## Membrane-enriched proteome of Rhizobium favelukesii LPU83 grown at neutral pH (1 to 234 of 2809)

Rhizobium favelukesii LPU83, an acid-tolerant alfalfa symbiont, was grown at pH 7 to mid-exponential phase. After cell disruption and removal of debris, material pelleted at 100,000 g was collected as a membrane-enriched fraction and solubilized in urea, thiourea and detergent. Such a pellet is a crude fraction that also collects ribosomes and large soluble complexes.

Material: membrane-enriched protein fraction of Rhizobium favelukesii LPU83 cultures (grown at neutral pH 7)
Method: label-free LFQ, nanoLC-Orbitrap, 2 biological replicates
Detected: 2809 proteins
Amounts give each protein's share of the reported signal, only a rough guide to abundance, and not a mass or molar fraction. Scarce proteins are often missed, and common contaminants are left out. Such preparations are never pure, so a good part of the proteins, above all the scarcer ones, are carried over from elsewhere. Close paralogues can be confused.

| symbol | accession | protein | share (ppm) |
| --- | --- | --- | --- |
| atpD | W6RZ42 | ATP synthase subunit beta | 46000 |
| atpA | W6RKW5 | ATP synthase subunit alpha | 30000 |
| serA | W6RDY1 | D-3-phosphoglycerate dehydrogenase | 28000 |
| rpoC | W6REY5 | DNA-directed RNA polymerase subunit beta | 28000 |
| tufB | W6R8K8 | Elongation factor Tu | 28000 |
| sucA | W6RKX6 | 2-oxoglutarate dehydrogenase E1 component | 26000 |
| mdh3 | W6RZ57 | Malate dehydrogenase | 22000 |
| groL | W6R8A8 | 60 kDa chaperonin | 18000 |
| sucB | W6RZ51 | Dihydrolipoyllysine-residue succinyltransferase component of 2-oxoglutarate dehydrogenase complex | 14000 |
| rplD | W6R7I0 | 50S ribosomal protein L4 | 14000 |
| rpsC | W6R7I6 | 30S ribosomal protein S3 | 12000 |
| fusA2 | W6REZ1 | Elongation factor G | 12000 |
| ropA1 | W6R7X0 | Outer membrane protein IIIA OMPIIIA | 10000 |
| rpoB | H6UEQ8 | DNA-directed RNA polymerase subunit beta | 9800 |
| exoN | W6RD36 | UTP--glucose-1-phosphate uridylyltransferase | 8400 |
| lpdA | W6RE41 | Dihydrolipoyl dehydrogenase | 8300 |
| rpsE | W6RF05 | 30S ribosomal protein S5 | 8100 |
| ndvB | W6RLI7 | Cyclic beta-1,2-glucan synthetase | 7400 |
| metK | W6R499 | S-adenosylmethionine synthetase | 7000 |
| rplM | W6RSN5 | 50S ribosomal protein L13 | 6800 |
| rplE | W6RF03 | 50S ribosomal protein L5 | 6800 |
| rpsD | W6RGV9 | 30S ribosomal protein S4 | 6700 |
| rpsA | W6R4F1 | 30S ribosomal protein S1 | 6600 |
| LPU83_pLPU83d_1089 | W6RP04 | Glycosyl transferase family 1 domain-containing protein | 6400 |
| rplP | W6REZ9 | 50S ribosomal protein L16 | 6300 |
| rplJ | W6RA25 | 50S ribosomal protein L10 | 5900 |
| LPU83_2139 | W6RU16 | 6-phosphogluconate dehydrogenase, decarboxylating | 5900 |
| rplB | W6R8L2 | 50S ribosomal protein L2 | 5700 |
| lpd | W6RBI9 | Dihydrolipoyl dehydrogenase | 5600 |
| rpsK | W6R8M9 | 30S ribosomal protein S11 | 5600 |
| rplV | W6RSG8 | 50S ribosomal protein L22 | 5300 |
| rplC | W6RSG3 | 50S ribosomal protein L3 | 5200 |
| pdhB | W6RHG8 | Pyruvate dehydrogenase E1 component subunit beta | 5000 |
| hss | W6RFS4 | Homospermidine synthase | 5000 |
| rpsI | W6RA93 | 30S ribosomal protein S9 | 4900 |
| rplN | W6RSH3 | 50S ribosomal protein L14 | 4900 |
| rpsH | W6RA52 | 30S ribosomal protein S8 | 4800 |
| PYGL | W6REE5 | Alpha-1,4 glucan phosphorylase | 4600 |
| infB | W6RNI8 | Translation initiation factor IF-2 | 4400 |
| aglK | W6R5H4 | Maltose/maltodextrin import ATP-binding protein malK | 4300 |
| atpG3 | W6RE33 | ATP synthase gamma chain | 4200 |
| pyc | W6RFU4 | Pyruvate carboxylase | 4100 |
| secA | W6RDU3 | Protein translocase subunit SecA | 4000 |
| atpH | W6RFB3 | ATP synthase subunit delta | 4000 |
| atpF | W6R5U7 | ATP synthase subunit b | 3800 |
| rplS | W6REB6 | 50S ribosomal protein L19 | 3700 |
| lonA | W6RAB4 | Lon protease | 3600 |
| rplY | W6RWC4 | 50S ribosomal protein L25 | 3400 |
| pdhC | W6RAC1 | Acetyltransferase component of pyruvate dehydrogenase complex | 3400 |
| exoP3 | W6RF19 | Succinoglycan biosynthesis transport protein ExoP | 3300 |
| alaS3 | W6RUH3 | Alanine--tRNA ligase | 3300 |
| accC | W6RFK3 | Biotin carboxylase | 3200 |
| clpX | W6R8R0 | ATP-dependent Clp protease ATP-binding subunit ClpX | 3200 |
| rpsB | W6RD39 | 30S ribosomal protein S2 | 3200 |
| sucC | W6RGS6 | Succinyl-CoA ligase | 3200 |
| tig | W6RB56 | Trigger factor | 3200 |
| rplA | W6R8J8 | 50S ribosomal protein L1 | 3100 |
| aroG | W6RGQ9 | 3-deoxy-7-phosphoheptulonate synthase | 3100 |
| rplF | W6RSH9 | 50S ribosomal protein L6 | 3000 |
| pdhA | W6RBJ4 | Pyruvate dehydrogenase E1 component subunit alpha | 2900 |
| clpA | W6RBL9 | ATP-dependent Clp protease ATP-binding subunit ClpA | 2900 |
| secD1 | W6RCR5 | Protein-export membrane protein secD | 2800 |
| gyrB | H6UER0 | DNA gyrase subunit B | 2800 |
| hflK | W6RAN5 | Membrane protease subunit HflK | 2800 |
| rho | W6RG58 | Transcription termination factor Rho | 2700 |
| htpG | W6RTD8 | Chaperone protein HtpG | 2600 |
| fabI | W6RQN3 | Enoyl-[acyl-carrier-protein] reductase | 2600 |
| atpC | W6RFA8 | ATP synthase epsilon chain | 2600 |
| polA | W6RNX0 | DNA polymerase I | 2500 |
| LPU83_2262 | W6RAL5 | Putative cell agglutination protein PB2C8,01 | 2500 |
| recA | H6UEQ7 | Protein RecA | 2400 |
| yidC | W6R735 | Membrane protein insertase YidC | 2300 |
| rne | W6R9W8 | Ribonuclease E | 2200 |
| lysC | W6RYQ9 | Aspartokinase | 2200 |
| ppiD1 | W6RB68 | Peptidyl-prolyl cis-trans isomerase D | 2200 |
| LPU83_2759 | W6RVY7 | Putative ABC transporter ATP-binding protein | 2200 |
| icdA | W6RCC6 | Isocitrate dehydrogenase | 2200 |
| sdhA | W6RGS9 | Succinate dehydrogenase flavoprotein subunit | 2200 |
| rhlE1 | W6RGY7 | DEAD-box ATP-dependent RNA helicase 30 | 2200 |
| rpsF | W6REH1 | 30S ribosomal protein S6 | 2200 |
| aapP | W6RAG9 | General L-amino acid transport system ATP-binding protein | 2100 |
| rplQ | W6RSJ5 | 50S ribosomal protein L17 | 2100 |
| LPU83_0860 | W6RCZ7 | Phasin domain-containing protein | 2100 |
| CYSA | W6RPF9 | Sulfate/thiosulfate import ATP-binding protein cysA | 2100 |
| ctaC | W6RQP4 | Cytochrome c oxidase subunit 2 | 2100 |
| ntrX | W6RD03 | Two-component system, NtrC family, nitrogen regulation response regulator NtrX | 2100 |
| rpoD | W6RB58 | RNA polymerase sigma factor RpoD | 2000 |
| hflC | W6RVM8 | Protein HflC | 2000 |
| rpsG | W6R7H5 | 30S ribosomal protein S7 | 2000 |
| asd | W6RHF8 | Aspartate-semialdehyde dehydrogenase | 2000 |
| ftsH | W6RDY6 | ATP-dependent zinc metalloprotease FtsH | 2000 |
| rpsL | W6RSF7 | 30S ribosomal protein S12 | 2000 |
| LPU83_2460 | W6RCS9 | Invasion protein B Invasion-associated locus protein B | 1900 |
| noeJ | W6RDE9 | Mannose-1-phosphate guanylyltransferase/mannose-6-phosphate isomerase | 1900 |
| phoH | W6R4A3 | Phosphate starvation inducible protein | 1900 |
| purH | W6RZY1 | Bifunctional purine biosynthesis protein PurH | 1900 |
| cobS3 | W6RGL9 | Cobaltochelatase | 1900 |
| pyrG | W6RCN9 | CTP synthase | 1900 |
| argB | W6R5G3 | Acetylglutamate kinase | 1800 |
| LPU83_2133 | W6RBV2 | Alcohol dehydrogenase zinc-binding domain protein | 1800 |
| LPU83_1368 | W6RRL5 | N-acetylmuramoyl-L-alanine amidase sle1 | 1800 |
| rplR | W6R7J9 | 50S ribosomal protein L18 | 1700 |
| rpmB | W6RF64 | 50S ribosomal protein L28 | 1700 |
| LPU83_pLPU83d_1086 | W6S8L9 | Methyltransferase FkbM domain-containing protein | 1700 |
| aatA | W6RCG8 | Aspartate aminotransferase | 1700 |
| LPU83_pLPU83a_0034 | W6RHL0 | Putative heavy metal translocating P-type ATPase | 1600 |
| LPU83_0985 | W6RQI4 | Putative UDP-N-acetylglucosamine-peptide N-acetylglucosaminyltransferase SPINDLY | 1600 |
| ftsZ1 | W6RT40 | Cell division protein FtsZ | 1600 |
| uvrA | W6RA51 | UvrABC system protein A | 1600 |
| cycM | W6R4A6 | Cytochrome-c protein | 1600 |
| guaB | W6R6K6 | Inosine-5-monophosphate dehydrogenase | 1600 |
| lepA | W6R5U9 | Elongation factor 4 | 1600 |
| typA | W6RZ77 | GTP-binding protein | 1600 |
| LPU83_pLPU83b_0279 | W6RHI0 | FAD dependent oxidoreductase | 1500 |
| ptsP3 | W6RGE3 | Enzyme I of the phosphotransferase system | 1500 |
| ilvI | W6RDD5 | Acetolactate synthase | 1500 |
| aat3 | W6R9J6 | Aminotransferase | 1500 |
| ntrC | W6RAB0 | Nitrogen assimilation regulatory protein | 1500 |
| ilvC | W6RHP7 | Ketol-acid reductoisomerase | 1500 |
| atpG1 | W6RQH7 | ATP synthase subunit b | 1500 |
| rplK | W6REY0 | 50S ribosomal protein L11 | 1500 |
| braF | W6RIZ4 | Phosphate import ATP-binding protein pstB | 1500 |
| yaeT | W6RHI5 | Outer membrane protein assembly factor BamA | 1500 |
| purC1 | W6RUK3 | Phosphoribosylaminoimidazole-succinocarboxamide synthase | 1500 |
| sucD | W6RFC8 | Succinyl-CoA ligase | 1500 |
| pyk | W6RFQ1 | Pyruvate kinase | 1500 |
| ffh | W6RZC0 | Signal recognition particle protein | 1500 |
| metH | W6RB15 | 5-methyltetrahydrofolate-homocysteinemethyltransferase | 1500 |
| lemA | W6R6V0 | Putative 25,5 kDa protein in gyrB 5region ORF219 | 1500 |
| LPU83_3644 | W6RDD0 | Inner membrane protein yebE | 1500 |
| glnA | H6UER2 | Glutamine synthetase | 1400 |
| accA | W6RF75 | Acetyl-coenzyme A carboxylase carboxyl transferase subunit alpha | 1400 |
| nrd1 | W6R982 | Ribonucleoside-diphosphate reductase alpha chain | 1400 |
| rpoA | W6RA67 | DNA-directed RNA polymerase subunit alpha | 1400 |
| ahcY1 | W6R300 | Adenosylhomocysteinase | 1400 |
| pgk | W6RCW5 | Phosphoglycerate kinase | 1400 |
| mgpS | W6RFQ6 | ATP-dependent DNA helicase protein | 1400 |
| acrA | W6RJG7 | Multidrug resistance protein mdtE | 1400 |
| serC | W6RFG5 | Phosphoserine transaminase | 1400 |
| tsf | W6RBL1 | Elongation factor Ts | 1400 |
| rplW | W6REZ5 | 50S ribosomal protein L23 | 1400 |
| ftsZ3 | W6RAR8 | Cell division protein FtsZ | 1300 |
| sufC | W6RAY9 | Phosphate import ATP-binding protein pstB | 1300 |
| argG | W6RGV3 | Argininosuccinate synthase | 1300 |
| ugdH | W6REZ3 | UDPglucose 6-dehydrogenase | 1300 |
| LPU83_1407 | W6R9M3 | Peptidyl-prolyl cis-trans isomerase SurA | 1300 |
| rhlE3 | W6RIN1 | ATP-dependent RNA helicase RhlE | 1300 |
| cysA2 | W6S5C9 | Sulfate/thiosulfate import ATP-binding protein CysA | 1300 |
| nusG | W6R7G3 | Transcription termination/antitermination protein NusG | 1300 |
| rplI | W6R9K8 | 50S ribosomal protein L9 | 1300 |
| prsA | W6RE42 | Ribose-phosphate pyrophosphokinase | 1300 |
| aniA | W6RFT1 | Putative carbon flux regulator | 1300 |
| accD | W6R413 | Acetyl-coenzyme A carboxylase carboxyl transferase subunit beta | 1300 |
| rplU | W6REQ9 | 50S ribosomal protein L21 | 1200 |
| LPU83_pLPU83b_0277 | W6RGC4 | Glucan 1,4-alpha-glucosidase | 1200 |
| rpsO | W6R5Y6 | 30S ribosomal protein S15 | 1200 |
| yajC | W6RB42 | Immunogenic membrane protein yajC | 1200 |
| pyrB | W6RF90 | Aspartate carbamoyltransferase | 1200 |
| LPU83_0237 | W6RNT3 | Putative sugar ABC transporter, ATP-binding protein | 1200 |
| gyrA | W6RCT8 | DNA gyrase subunit A | 1100 |
| lldD | W6REF1 | L-lactate dehydrogenase (Cytochrome) | 1100 |
| clpB | W6RGD7 | Chaperone protein ClpB | 1100 |
| LPU83_0382 | W6R6P5 | NADH dehydrogenase/NADH dehydrogenase(Ubiquinone) protein | 1100 |
| minD | W6S9H6 | Site-determining protein | 1100 |
| exoA | W6RC91 | Succinoglycan biosynthesis protein | 1100 |
| LPU83_4185 | W6RG36 | Putative glutamate dehydrogenase | 1100 |
| purL | W6RGW4 | Phosphoribosylformylglycinamidine synthase subunit PurL | 1100 |
| yeaG | W6RNS2 | Uncharacterized protein | 1100 |
| acs | W6REX1 | Acetyl-coenzyme A synthetase | 1100 |
| leuB | W6RH86 | 3-isopropylmalate dehydrogenase | 1100 |
| tacA | W6RD18 | Nitrogen regulation protein NR(I) | 1100 |
| ctpA | W6RZQ5 | Carboxyl-terminal processing protease | 1100 |
| LPU83_pLPU83a_0037 | W6RLQ3 | Methyltransferase | 1100 |
| LPU83_0008 | W6R3Z9 | Putative translocase transmembrane protein | 1100 |
| acrB | W6RC16 | Multidrug resistance protein mdtC Multidrug transporter mdtC | 1100 |
| LPU83_0253 | W6RNU5 | Putative peptide ABC transporter, ATP binding protein | 1000 |
| glyS | W6R6V8 | Glycine--tRNA ligase beta subunit | 1000 |
| rpsJ | W6RA35 | 30S ribosomal protein S10 | 1000 |
| LPU83_1159 | W6RDQ9 | DNA translocase ftsK | 1000 |
| araG | W6RBR2 | L-arabinose transport ATP-binding protein araG | 1000 |
| LPU83_2592 | W6RVC8 | Phasin domain-containing protein | 1000 |
| LPU83_0260 | W6RB81 | Multidrug ABC transporter ATP-binding protein | 1000 |
| fbcC | W6RIF4 | Ubiquinol-cytochrome c reductase cytochrome c1 subunit | 1000 |
| braG | W6RC45 | Phosphate import ATP-binding protein pstB | 990 |
| lepB | W6R9G2 | Signal peptidase I | 990 |
| LPU83_0494 | W6R4C9 | ABC transporter ATP-binding component | 980 |
| nuoG | W6RSR5 | NADH-quinone oxidoreductase | 980 |
| engA | W6REB9 | GTPase Der | 970 |
| LPU83_pLPU83d_1818 | W6RX52 | Alkyl hydroperoxide reductase AhpD | 970 |
| LPU83_2132 | W6RA39 | 3-oxoacyl-[acyl-carrier-protein] synthase II | 960 |
| murA | W6RQ06 | UDP-N-acetylglucosamine 1-carboxyvinyltransferase | 960 |
| ctrA | W6RX77 | Cell cycle transcriptional regulator ctrA Response regulator sokA | 960 |
| secB | W6R2X5 | Protein-export protein SecB | 960 |
| parC | W6REM9 | DNA topoisomerase 4 subunit A | 950 |
| fpr | W6RCR1 | Ferredoxin-NADP+ reductase | 940 |
| dppD1 | W6R6I4 | Phosphate import ATP-binding protein pstB 2 | 930 |
| moxR | W6RCL8 | MoxR-like ATPase | 930 |
| LPU83_3913 | W6RFC1 | Short-chain dehydrogenase/reductase SDR | 920 |
| phbB | W6REJ9 | Acetoacetyl-CoA reductase | 910 |
| parE | W6RUT8 | DNA topoisomerase 4 subunit B | 910 |
| leuC | W6RZC9 | 3-isopropylmalate dehydratase large subunit | 910 |
| tme | W6RBT5 | Malic enzyme | 910 |
| purA | W6RX90 | Adenylosuccinate synthetase | 910 |
| smoK | W6RG94 | Sorbitol/mannitol ABC transporter, ATP-binding protein | 890 |
| atpB | W6R6S5 | ATP synthase subunit a | 890 |
| nuoD | W6RSR1 | NADH-quinone oxidoreductase subunit D | 880 |
| tyrS | W6RGZ2 | Tyrosine--tRNA ligase | 870 |
| pabC | W6R9L8 | Uncharacterized protein | 860 |
| LPU83_3955 | W6RZ87 | 3-oxoacyl-[acyl-carrier-protein] reductase | 860 |
| ychF | W6RIF1 | Ribosome-binding ATPase YchF | 860 |
| LPU83_pLPU83d_1458 | W6RW23 | Putative nucleoside-diphosphate sugar epimerase | 850 |
| rplO | W6RA63 | 50S ribosomal protein L15 | 850 |
| lpxD | W6RAD9 | UDP-3-O-acylglucosamine N-acyltransferase | 850 |
| nusA | W6R4C8 | Transcription termination/antitermination protein NusA | 850 |
| LPU83_2131 | W6RGF0 | 3-oxoacyl-(Acyl carrier protein) synthase II | 830 |
| mfd | W6RA42 | Transcription-repair-coupling factor | 820 |
| argS | W6R8G3 | Arginine--tRNA ligase | 820 |
| fbcF | W6RE57 | Ubiquinol-cytochrome c reductase iron-sulfur subunit | 820 |
| bdhA | W6RED9 | D-beta-hydroxybutyrate dehydrogenase protein | 810 |
| exoU | W6RJ45 | Succinoglycan biosynthesis glycosyltransferase | 810 |
| cfa | W6RQK0 | Cyclopropane-fatty-acyl-phospholipid synthase | 810 |
| proA | W6RHA8 | Gamma-glutamyl phosphate reductase | 800 |
| LPU83_2520 | W6RBF6 | Peroxidase | 790 |
| soxA | W6REF4 | Sarcosine oxidase, subunit alpha | 780 |
| argC | W6R7M1 | N-acetyl-gamma-glutamyl-phosphate reductase | 780 |
| rpsM | W6RF11 | 30S ribosomal protein S13 | 760 |
| tolQ | W6RXT6 | Protein tolQ | 760 |
| aglG | W6R821 | Alpha-glucoside transport system permease protein aglG | 760 |
| LPU83_0072 | W6RAQ3 | Putative malate dehydrogenase protein | 750 |
| hmuR | W6RBI6 | TonB-dependent heme receptor A | 750 |
| cysN | W6R656 | Sulfate adenylyltransferase subunit 1 | 740 |
| thrA | W6RB90 | Homoserine dehydrogenase | 740 |
| LPU83_1148 | W6R6A0 | Cellulose synthesis regulatory protein | 740 |
| ligA | W6RHV2 | DNA ligase | 740 |

ATP synthase subunits beta and alpha are the most abundant proteins, with further F1Fo subunits (gamma, delta, b) lower down, as expected for the inner membrane. Many ribosomal proteins and large enzyme complexes such as 2-oxoglutarate and pyruvate dehydrogenase also rank high because they can sediment at this speed. Soluble cytoplasmic proteins such as D-3-phosphoglycerate dehydrogenase, elongation factor Tu, malate dehydrogenase and GroEL are also near the top. The fraction is therefore enriched for, but far from limited to, membrane proteins. Envelope-related proteins including the outer membrane protein OmpIIIA, cyclic beta-1,2-glucan synthetase and the succinoglycan export protein ExoP are also prominent.